# A0A4X1ULA3, HIT domain-containing protein in Sus scrofa

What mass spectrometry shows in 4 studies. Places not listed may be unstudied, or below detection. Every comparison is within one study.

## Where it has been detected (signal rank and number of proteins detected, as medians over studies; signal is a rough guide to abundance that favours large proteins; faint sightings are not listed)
sperm | #440 of 1300 (1 study)
artery | #1100 of 2100 (1 study)
pituitary gland | #3600 of 6400 (1 study)

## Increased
240 days vs 60 days of age — backfat of Ningxiang barrow pigs — 1.6x (n=3)
360 days vs 60 days of age — backfat of Ningxiang barrow pigs — 1.7x (n=3)